## Nap1l1, Nucleosome assembly protein 1-like 1, Rattus norvegicus

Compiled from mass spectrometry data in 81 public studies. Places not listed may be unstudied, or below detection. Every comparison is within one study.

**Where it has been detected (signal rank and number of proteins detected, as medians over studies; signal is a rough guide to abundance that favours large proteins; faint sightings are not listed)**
- RCS cells: rank 35 of 3400 (1 study)
- INS-1E cells: rank 210 of 10000 (1 study)
- astrocytes: rank 190 of 2200 (2 studies, 170 to 210)
- PC12 cells: rank 270 of 3600 (3 studies, 150 to 520)
- cardiac fibroblasts: rank 350 of 2800 (1 study)
- ovary: rank 380 of 2400 (1 study)
- NR8383 cells: rank 490 of 3700 (2 studies, 380 to 600)
- trigeminal ganglion: rank 560 of 4800 (1 study)
- INS-1 cells: rank 610 of 5000 (1 study)
- C6 cells: rank 280 of 1100 (2 studies, 100 to 460)
- cortical neurons: rank 510 of 3300 (2 studies, 490 to 540)
- cultured neuronal cells: rank 700 of 6300 (1 study)
- testis: rank 500 of 3000 (4 studies, 100 to 520)
- spleen: rank 490 of 2600 (1 study)
- cardiomyocytes: rank 600 of 3500 (4 studies, 350 to 1100)
- bone marrow mesenchymal stromal cells: rank 870 of 7300 (1 study)
- thymus: rank 650 of 3800 (1 study)
- lung: rank 800 of 5100 (3 studies, 650 to 6300)
- NR8383 macrophages: rank 410 of 1300 (1 study)
- retina: rank 300 of 690 (1 study)
- INS-1 832/13 cells: rank 680 of 3200 (1 study)
- oligodendrocyte precursor cells: rank 700 of 3400 (1 study)
- nucleus accumbens: rank 970 of 5900 (2 studies, 840 to 1100)
- bronchoalveolar lavage fluid: rank 440 of 1100 (1 study)
- neurointermediate lobe of pituitary: rank 1100 of 7000 (1 study)
- spinal dorsal horn: rank 600 of 1700 (1 study)
- R28 cells: rank 970 of 4200 (1 study)
- cerebellar white matter: rank 1100 of 4900 (1 study)
- brain: rank 900 of 3300 (8 studies, middle half 690 to 1100)
- Sertoli cells: rank 1000 of 4400 (1 study)
- cerebellum molecular layer: rank 1200 of 5100 (1 study)
- ependymal cells: rank 570 of 1100 (1 study)
- submandibular gland: rank 1200 of 4700 (1 study)
- heart primordium: rank 1500 of 7200 (1 study)
- spinal cord: rank 1400 of 6200 (3 studies, 1300 to 1800)
- hippocampus: rank 1300 of 4400 (9 studies, middle half 1100 to 1800)
- colon: rank 810 of 1800 (1 study)
- heart ventricle: rank 950 of 2100 (1 study)
- neocortex: rank 1200 of 3300 (1 study)
- right atrium: rank 1600 of 5700 (1 study)
- left atrium: rank 1600 of 5600 (1 study)
- frontal cortex: rank 1800 of 5800 (2 studies, 1100 to 2600)
- atrial cardiomyocytes: rank 1600 of 4400 (1 study)
- primary hepatocytes: rank 1200 of 2200 (1 study)
- skeletal muscle: rank 1500 of 3400 (1 study)
- heart: rank 1200 of 2100 (7 studies, 440 to 2700)
- left ventricle: rank 1900 of 5400 (1 study)
- kidney: rank 1400 of 2900 (5 studies, 560 to 2200)
- spermatocytes: rank 1700 of 4300 (1 study)
- cerebral cortex: rank 1700 of 3900 (1 study)
- medial prefrontal cortex: rank 1800 of 4500 (1 study)
- right ventricle: rank 2000 of 5300 (1 study)
- lateral septum: rank 1700 of 3800 (1 study)
- heart left ventricle: rank 1500 of 3000 (2 studies)
- primitive heart tube: rank 2300 of 7100 (1 study)
- spermatids: rank 1800 of 4200 (1 study)
- medial amygdala: rank 2200 of 4500 (1 study)
- liver: rank 1900 of 3000 (6 studies, 680 to 4400)
- glomerulus: rank 4000 of 6200 (1 study)
- kidney tubules: rank 4100 of 5900 (1 study)

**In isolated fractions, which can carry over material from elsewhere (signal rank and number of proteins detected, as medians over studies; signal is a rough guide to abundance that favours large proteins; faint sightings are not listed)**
- INS-1E cells, cytoplasm: rank 74 of 6800 (1 study)
- INS-1E cells, membranes: rank 960 of 9300 (1 study)
- cultured neuronal cells, culture medium: rank 620 of 2900 (1 study)
- INS-1E cells, nucleus: rank 1100 of 9300 (1 study)
- frontal cortex, synaptosomes: rank 1300 of 6700 (1 study)

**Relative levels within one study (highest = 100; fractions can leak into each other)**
- testis 100, spleen 79, lung 60, brain 43, down to heart 12
- testis 100, lung 59, skeletal muscle 25, kidney 22
- testis 100, brain 51, kidney 28, liver 20
- fractions of INS-1E cells: cytoplasm 100, whole 29, nucleus 7, membranes 6

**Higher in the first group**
- angiotumoroids of primary rat breast tumor cells co-cultured with adipose-derived microvascular fragments in low-attachment culture vs spheroids of rat adipose-derived microvascular fragments grown in low-attachment culture | angiotumoroid (tumor cells plus microvascular fragments) vs microvascular fragment spheroid | 1.6-fold (n=4)
- neonatal rat ventricular myocytes in culture | Tbx18 transduction vs GFP transduction | 1.5-fold (n=5)

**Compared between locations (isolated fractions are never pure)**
- Rattus norvegicus | brain vs liver | 2.5-fold higher (n=3)
- Rattus norvegicus | C6 glioma cells vs astrocytes | 1.8-fold higher (n=11)
- Rattus norvegicus INS-1E cells | cytoplasm vs total lysate | 2.6-fold higher (n=3)
- Rattus norvegicus INS-1E cells | membrane fraction vs total lysate | 6.1-fold lower (n=3)
- Rattus norvegicus INS-1E cells | nucleus vs total lysate | 4.3-fold lower (n=3)
- Rattus norvegicus | kidney vs lung | 3.1-fold lower (n=8, technical repeats)
- Rattus norvegicus | liver vs brain | 3.7-fold lower (n=8, technical repeats)
- Rattus norvegicus | lung vs kidney | 2.4-fold higher (n=4)
- Rattus norvegicus | testis vs liver, both fresh frozen | 9.7-fold higher (n=4)
- Rattus norvegicus | testis vs kidney | 4.6-fold higher (n=4)
- Rattus norvegicus | testis vs liver | 4.8-fold higher (n=3)